CLPX1 (CLP protease regulatory subunit CLPX1, mitochondrial) in Arabidopsis thaliana

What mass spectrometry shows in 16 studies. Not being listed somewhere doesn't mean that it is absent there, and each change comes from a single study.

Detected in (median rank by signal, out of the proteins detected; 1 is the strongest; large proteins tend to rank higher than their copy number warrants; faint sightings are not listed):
seedling; #2600 of 5800 (5 studies, 1000 to 2800)
leaf; #2400 of 4300 (1 study)
whole plant; #3100 of 6500 (3 studies, 2800 to 3600)
cell suspension culture; #2700 of 4800 (1 study)
seed; #5100 of 7800 (1 study)

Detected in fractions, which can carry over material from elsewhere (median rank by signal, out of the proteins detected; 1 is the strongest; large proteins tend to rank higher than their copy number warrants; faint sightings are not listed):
chloroplasts; #690 of 3700 (1 study)

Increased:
leaves of 28-day-old Arabidopsis thaliana plants; pNHP1 line vs wild type: 3.4× (n=3)
leaves of 28-day-old Arabidopsis thaliana plants; pNHP2 line vs wild type: 3.9× (n=3)
Arabidopsis thaliana plants; carbon starvation vs control with carbon, in atg5 knockout: 1.7× (n=4)
Arabidopsis thaliana plants; carbon starvation vs control with carbon, in atg7 knockout: 1.8× (n=4)
Arabidopsis thaliana plants; carbon starvation vs control with carbon, in atg8 nine-gene mutant: 1.7× (n=4)

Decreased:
Arabidopsis thaliana suspension cell cultures; phosphate vs phosphate-starved: 1.5× (n=4)

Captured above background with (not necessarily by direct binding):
mitochondria from flower buds of Arabidopsis thaliana expressing the IMTACT construct; IMTACT affinity-purified vs crude mitochondrial fraction, flower buds: 2.5× (n=4)
anti-HA pull-downs from mitochondria purified from Arabidopsis thaliana; mtIF3-HA pull-down vs wild-type control pull-down: 15× (n=2)

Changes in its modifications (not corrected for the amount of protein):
S562 phosphorylation (Q9FK07): Arabidopsis thaliana suspension cell cultures; phosphate vs phosphate-starved: 5× lower (n=4)
S562 phosphorylation (Q9FK07): Arabidopsis thaliana suspension cell cultures; phosphate vs phosphite: 8.9× lower (n=3)